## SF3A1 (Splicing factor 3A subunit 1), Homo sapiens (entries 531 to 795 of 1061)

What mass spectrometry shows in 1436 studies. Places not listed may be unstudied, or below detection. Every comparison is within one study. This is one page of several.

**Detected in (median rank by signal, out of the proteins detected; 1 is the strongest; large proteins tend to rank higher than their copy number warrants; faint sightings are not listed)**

PL45 cells; #670 of 2500 (1 study)
IMR-90 cells; #1200 of 7500 (1 study)
SK-N-BE(2)-C cells; #930 of 4700 (1 study)
melanoma; #1200 of 7300 (3 studies, 600 to 1400)
intestinal epithelial cell monolayers; #1000 of 5500 (1 study)
hepatic stellate cells; #1100 of 6400 (1 study)
Hs 766T cells; #670 of 2400 (2 studies)
small airway; #700 of 2600 (1 study)
C-33 A cells; #510 of 1400 (1 study)
H441 cells; #1200 of 7600 (3 studies, 460 to 1300)
choroid plexus organoids; #1100 of 6300 (1 study)
OMM2.5 cells; #810 of 3400 (1 study)
hepatic progenitor cells; #820 of 3400 (1 study)
aortic endothelial cells; #1100 of 6100 (2 studies, 800 to 1400)
CHME3 cells; #870 of 3800 (1 study)
LN-18 cells; #680 of 2300 (1 study)
SK-MEL-2 cells; #1200 of 6600 (1 study)
HFF-1 cells; #990 of 4700 (4 studies, 490 to 1400)
CFPAC-1 cells; #680 of 2200 (2 studies, 630 to 720)
Tig120 fibroblasts; #860 of 3500 (1 study)
bronchial epithelial cells (Homo sapiens with Severe acute respiratory syndrome coronavirus 2); #1100 of 5400 (1 study)
colon mucosa; #890 of 3700 (4 studies, 820 to 1200)
bronchial epithelial cells (Homo sapiens with Severe acute respiratory syndrome-related coronavirus); #1100 of 5400 (1 study)
AGS cells; #1100 of 5300 (3 studies, 970 to 1100)
IGROV1 cells; #1100 of 5200 (1 study)
prostate tumor xenograft; #570 of 1500 (1 study)
colorectal tumor; #930 of 4000 (5 studies, 780 to 1700)
DU145 cells; #1200 of 6200 (2 studies, 960 to 1400)
ES-2 cells; #1000 of 4800 (1 study)
iPSC-derived cortical neurons; #1100 of 5500 (2 studies, 930 to 1300)
HD-MB03 cells; #970 of 4300 (2 studies, 880 to 1100)
iPSC-derived astrocytes; #1200 of 6800 (4 studies, 550 to 1500)
exocrine pancreas parenchyma; #1100 of 5900 (1 study)
HUVEC; #1200 of 6300 (6 studies, 560 to 1400)
adipose tissue mast cells; #810 of 3000 (1 study)
intrahepatic cholangiocarcinoma cell lines; #770 of 2700 (1 study)
HCA2 fibroblasts; #670 of 2000 (1 study)
pheochromocytoma cells; #910 of 3600 (1 study)
UMRC-2 cells; #740 of 2400 (1 study)
BT40 cells; #1000 of 4600 (1 study)
organotypic epidermis; #1200 of 6700 (1 study)
brain endothelial cells; #1400 of 8500 (1 study)
cortical neurons; #710 of 2200 (1 study)
foreskin fibroblasts; #840 of 3000 (3 studies, 800 to 1000)
skin mast cells; #830 of 2900 (1 study)
skeletal muscle organoids; #460 of 920 (1 study)
H4 cells; #1100 of 5100 (1 study)
HFE cells; #630 of 1700 (1 study)
articular chondrocytes; #1300 of 7200 (1 study)
synovial fibroblasts; #980 of 4100 (2 studies, 890 to 1100)
lung alveoli; #640 of 1700 (1 study)
prostate cancer organoids; #1300 of 7100 (1 study)
differentiated neurons; #880 of 3200 (1 study)
macrophages; #940 of 3600 (2 studies, 920 to 960)
oral squamous cell carcinoma; #1100 of 4600 (1 study)
MUTZ-3 cells; #1000 of 4200 (1 study)
induced hepatocytes; #1200 of 5900 (1 study)
LGG275 astrocytoma cells; #1100 of 5300 (1 study)
differentiated SH-SY5Y cells; #580 of 1300 (1 study)
vertebra bone marrow; #1200 of 5400 (1 study)
meibomian gland carcinoma cells; #980 of 3800 (1 study)
myoblasts (Homo sapiens with Zika virus); #910 of 3300 (1 study)
PANC-1 and stellate cell co-culture; #750 of 2200 (1 study)
HCC1937 cells; #1000 of 4100 (1 study)
SK-HEP-1 cells; #970 of 3600 (1 study)
blastocyst; #1200 of 5800 (1 study)
UPMM2 cells; #880 of 3000 (1 study)
brain organoids (Homo sapiens with Oropouche virus); #1200 of 5200 (1 study)
NUGC cells; #770 of 2200 (1 study)
iris; #850 of 2800 (1 study)
A549-ACE2 cells (Homo sapiens with Severe acute respiratory syndrome-related coronavirus); #1200 of 5700 (1 study)
kidney cortex; #1100 of 4600 (2 studies, 910 to 1300)
lung endothelial cells; #1500 of 8500 (1 study)
pelvis; #1200 of 5400 (1 study)
neural retina; #470 of 810 (1 study)
pancreatic tumor epithelium; #920 of 3200 (1 study)
kidney endothelial cells; #1500 of 8500 (1 study)
colon; #1100 of 4400 (7 studies, 640 to 1700)
podocytes; #850 of 2700 (2 studies, 640 to 1100)
ileum; #980 of 3500 (1 study)
transplanted colon organoids; #1100 of 4700 (1 study)
MKN cells; #780 of 2200 (1 study)
bronchial epithelial cells; #1000 of 3700 (3 studies, 880 to 1000)
iPSC-derived neural stem cells (Homo sapiens with Dengue virus); #640 of 1500 (1 study)
BEAS-2B cells; #840 of 2500 (3 studies, 560 to 980)
SiHa cells; #630 of 1400 (1 study)
skull; #1100 of 4200 (2 studies, 880 to 1300)
granulosa cells; #1100 of 4000 (4 studies, 780 to 1300)
SGBS preadipocytes; #860 of 2600 (1 study)
tumor-associated macrophages; #1200 of 4700 (2 studies, 610 to 1700)
coronary artery endothelial cells; #1100 of 3900 (4 studies, 420 to 1400)
myoblasts; #880 of 2700 (2 studies, 840 to 910)
liver metastasis; #1400 of 7000 (1 study)
monocytes (Homo sapiens with Zika virus); #910 of 2800 (1 study)
pancreatic β-like cell spheroids; #830 of 2400 (1 study)
placental villi; #970 of 3200 (1 study)
endometrium; #1100 of 4000 (1 study)
neutrophils; #920 of 2900 (5 studies, 200 to 1300)
monocyte-derived macrophages; #1200 of 5000 (8 studies, middle half 1100 to 1500)
iPSC-derived neural stem cells; #670 of 1500 (1 study)
ReN-derived astrocytes; #840 of 2300 (1 study)
H226 cells; #980 of 3100 (1 study)
pancreatic islets; #1200 of 4700 (3 studies, 710 to 1300)
lung; #1000 of 3400 (9 studies, middle half 830 to 1400)
olfactory neuroepithelial cells; #950 of 2900 (1 study)
dentate gyrus; #1200 of 4900 (1 study)
monocyte-derived dendritic cells; #810 of 2100 (1 study)
C3A cells; #1000 of 3400 (1 study)
786-O cells; #770 of 1900 (2 studies, 620 to 920)
pelvis bone marrow; #1300 of 5500 (1 study)
HMEC-1 cells; #1000 of 3300 (1 study)
esophagus; #1000 of 3400 (5 studies, 590 to 1500)
stem cell-derived cardiomyocyte aggregates; #1100 of 4000 (1 study)
iPSC-derived neural stem cells (Homo sapiens with Zika virus); #690 of 1500 (1 study)
colon submucosa/wall; #980 of 3000 (1 study)
rectal cancer; #1100 of 4000 (1 study)
mature monocyte-derived dendritic cells; #1100 of 3800 (1 study)
iPSC-derived dopaminergic neurons; #1700 of 8800 (1 study)
triple-negative breast cancer cells; #860 of 2300 (1 study)
pancreas; #1100 of 3600 (6 studies, 460 to 2700)
meningioma; #840 of 2100 (1 study)
lung adenocarcinoma cells; #1500 of 7100 (2 studies, 830 to 2200)
OE19 cells; #1000 of 3200 (1 study)
pancreatic tumor; #1300 of 5100 (4 studies, 1200 to 1400)
cardiac endothelial cells; #1700 of 8400 (1 study)
OVSAHO cells; #1300 of 5000 (1 study)
liver endothelial cells; #1700 of 8400 (1 study)
thyroid gland; #1200 of 4100 (2 studies, 1100 to 1200)
epithelium overlying fibroblastic foci; #920 of 2500 (1 study)
keratinocytes; #1200 of 4100 (6 studies, 760 to 1500)
heart left ventricle; #1400 of 5500 (3 studies, 1000 to 2300)
Huh7 cells (Homo sapiens with Dengue virus); #790 of 1800 (1 study)
CaOV3 cells; #1300 of 5000 (1 study)
mesenchymal stem cells; #1300 of 4800 (4 studies, 700 to 1400)
dermal fibroblasts; #1400 of 5300 (10 studies, middle half 960 to 1600)
mature monocyte-derived dendritic cells (Homo sapiens with human herpesvirus 2); #1200 of 3800 (1 study)
bone marrow mesenchymal stromal cells; #1300 of 4800 (2 studies, 1200 to 1400)
adipose-derived stem cells; #1000 of 3100 (1 study)
MDA-MB-415 cells; #1200 of 4000 (1 study)
occipital cortex; #1200 of 3800 (1 study)
glioblastoma tumor; #1100 of 3100 (1 study)
KGN cells; #1200 of 4100 (3 studies, 890 to 1300)
prefrontal cortex; #1800 of 8500 (1 study)
bone marrow mesenchymal progenitor cells; #1100 of 3500 (1 study)
monocyte-derived mature dendritic cells; #1200 of 3900 (1 study)
colorectal adenoma; #1400 of 5200 (2 studies, 1100 to 1600)
head and neck squamous cell carcinoma tumor; #1800 of 9200 (1 study)
tonsil; #1200 of 3600 (2 studies, 940 to 1400)
testicular peritubular cells; #980 of 2600 (2 studies, 670 to 1300)
KURAMOCHI cells; #1400 of 5100 (1 study)
skull bone marrow; #1300 of 4300 (1 study)
microglia; #1700 of 7200 (1 study)
skin fibroblasts; #1200 of 3900 (10 studies, middle half 710 to 1400)
kidney; #1100 of 3200 (7 studies, 740 to 1900)
Huh7 cells (Homo sapiens with Poliovirus); #830 of 1800 (1 study)
teratoma; #1100 of 3400 (1 study)
blood outgrowth endothelial cells; #1800 of 8300 (1 study)
placental villi (Homo sapiens with Zika virus); #1100 of 3200 (1 study)
liver; #1400 of 4700 (19 studies, middle half 1000 to 1900)
monocyte-derived mature dendritic cells (Homo sapiens with Human alphaherpesvirus 2); #1200 of 3900 (1 study)
blood neutrophils; #1200 of 3800 (9 studies, middle half 1100 to 1700)
mature scar; #740 of 1400 (1 study)
jejunal enteroids; #1600 of 6700 (1 study)
ovary; #1200 of 3600 (2 studies)
jejunal enterocytes; #1600 of 6200 (1 study)
paraganglioma; #1200 of 3500 (1 study)
epidermis of skin equivalent; #1200 of 3700 (1 study)
placenta barrier model; #1700 of 7000 (1 study)
exocrine pancreas; #1500 of 5800 (2 studies, 1400 to 1700)
monocyte-derived mature dendritic cells (Homo sapiens with Human alphaherpesvirus 1); #1300 of 3900 (1 study)
CD8+ T cell clones; #1100 of 2800 (1 study)
iPSC-derived midbrain dopaminergic neurons; #1700 of 6800 (2 studies, 1600 to 1800)
LX-2 cells; #1800 of 7300 (2 studies, 1600 to 2000)
NIH:OVCAR-3 cells; #1400 of 4900 (1 study)
QH cells; #1200 of 3500 (1 study)
mature monocyte-derived dendritic cells (Homo sapiens with human herpesvirus 1); #1300 of 3800 (1 study)
gingival fibroblasts (Homo sapiens with Human alphaherpesvirus 1); #1500 of 5200 (1 study)
patient-derived tumoroids; #1700 of 6600 (1 study)
Huh7 cells (Homo sapiens with Zika virus); #890 of 1800 (1 study)
HFF-1 cells (Homo sapiens with Monkeypox virus); #1200 of 3000 (1 study)
pancreatic ductal adenocarcinoma cells; #800 of 1400 (1 study)
aortic smooth muscle cells; #1500 of 5300 (1 study)
iPSC-derived skeletal muscle cells; #730 of 1200 (1 study)
cerebellar cortex; #830 of 1500 (1 study)
stratum corneum; #1300 of 3500 (1 study)
maternal-fetal contact region; #750 of 1200 (1 study)
gingival epithelial cells; #730 of 1100 (1 study)
skin; #1200 of 3200 (10 studies, middle half 780 to 1400)
intracellular in epithelial cells (Pseudomonas aeruginosa with Homo sapiens); #1400 of 4200 (1 study)
endometrial organoids; #710 of 1100 (1 study)
hippocampal graft (Homo sapiens with Mus musculus); #1900 of 7600 (1 study)
fibroblastic foci; #990 of 2000 (2 studies, 580 to 1400)
iPSC-derived microglia; #1500 of 4800 (4 studies, 420 to 1800)
pleura; #1700 of 5500 (1 study)
trigeminal ganglion; #1100 of 2300 (1 study)
anterior lens capsule; #1700 of 5500 (1 study)
CD4+ CAR-T cells; #1600 of 5100 (1 study)
differentiated neural progenitor cells; #1800 of 5900 (1 study)
prostate; #1200 of 2500 (3 studies, 1000 to 1500)
iPSC-derived macrophages; #1500 of 4500 (4 studies, 1200 to 2500)
coronary artery smooth muscle cells; #1400 of 3600 (2 studies)
primary hepatocytes; #1700 of 5400 (2 studies, 1600 to 1800)
dermis; #1200 of 2500 (2 studies, 1000 to 1300)
jejunal mucosa; #1900 of 6400 (1 study)
brain; #1800 of 5700 (2 studies, 1400 to 2200)
colon goblet cells; #2000 of 6800 (1 study)
myotubes; #1200 of 2500 (3 studies, 900 to 1300)
right atrium; #1700 of 5200 (2 studies, 1500 to 1900)
limbal epithelial stem cells; #1500 of 4100 (1 study)
placenta; #970 of 1600 (1 study)
intermediate monocytes; #1600 of 4100 (1 study)
gingiva; #920 of 1400 (1 study)
alveolar type 2 epithelial cells; #1300 of 2600 (1 study)
esophageal epithelium; #1300 of 2500 (1 study)
lymph node perfusate; #970 of 1500 (1 study)
lymph node; #1100 of 2000 (1 study)
HFF cells infected with parasites (Toxoplasma gondii with Homo sapiens); #1600 of 4000 (1 study)
meninges; #1300 of 2800 (2 studies, 1100 to 1600)
cerebellum; #1600 of 3700 (5 studies, 850 to 1700)
frontal cortex; #1900 of 5500 (2 studies, 1300 to 2500)
brown adipocytes; #1400 of 3100 (1 study)
B-ALL cells; #1100 of 1800 (1 study)
adrenal gland; #2100 of 6300 (3 studies, 1100 to 3000)
hepatocytes; #1600 of 3500 (7 studies, 1200 to 2200)
air-liquid interface bronchial epithelial cultures (Homo sapiens with Rhinovirus C); #1200 of 1900 (1 study)
skeletal muscle myotubes; #1500 of 3400 (2 studies, 1300 to 1800)
cardiac fibroblasts; #1500 of 3200 (2 studies, 1100 to 1900)
Purkinje cells; #1600 of 3400 (1 study)
white matter; #2200 of 6900 (1 study)
kidney tubules; #1900 of 5000 (1 study)
skin organoid epidermis; #2300 of 7100 (1 study)
left ventricle; #2000 of 5000 (5 studies, 1900 to 3100)
ascending colon; #1300 of 2300 (1 study)
glomerulus; #1200 of 1900 (3 studies, 960 to 1800)
epithelial cells; #1500 of 2900 (1 study)
myospheres; #1400 of 2500 (1 study)
pancreatic tumor stroma; #1300 of 1900 (1 study)
H292 cells; #1200 of 1700 (1 study)
HepaRG cells; #1400 of 2200 (1 study)
CHP-212 cells; #1300 of 1900 (1 study)
bronchoalveolar lavage fluid; #1700 of 3300 (2 studies, 950 to 2400)
prostate tumor orthograft (Homo sapiens with Mus musculus); #1600 of 3000 (1 study)
WI-38 cells; #1500 of 2500 (1 study)
intestinal organoid monolayers (Homo sapiens with microbial community); #2400 of 6300 (1 study)
left atrium; #2200 of 5300 (1 study)
olfactory bulb; #1600 of 2700 (1 study)
skeletal muscle fibers; #1600 of 2800 (2 studies, 1100 to 2100)
circulating osteoprogenitor cells; #1600 of 2900 (1 study)
right atrial appendage; #1900 of 3900 (1 study)
visceral adipose tissue; #1500 of 2400 (2 studies, 1400 to 1600)
hepatocyte spheroids; #1800 of 3200 (3 studies, 1700 to 2100)
tumor interstitial fluid; #1500 of 2200 (1 study)
metastatic tumor; #1500 of 2100 (1 study)
left atrial appendage; #1500 of 2200 (1 study)
3D bone model; #1900 of 3300 (1 study)
muscle-tendon tissue; #1800 of 3000 (1 study)
BJ fibroblasts; #1600 of 2500 (1 study)
high-grade glioma; #1900 of 3500 (2 studies, 1400 to 2500)
sonicate fluid; #1800 of 2700 (1 study)
interventricular septum; #2500 of 5400 (1 study)
cerebral cortex; #2500 of 5500 (4 studies, 1900 to 3500)
temporal cortex; #2500 of 5300 (1 study)
adipocytes; #1900 of 3000 (1 study)
mitral valve; #1900 of 3000 (1 study)
olfactory mucosa; #2000 of 3300 (1 study)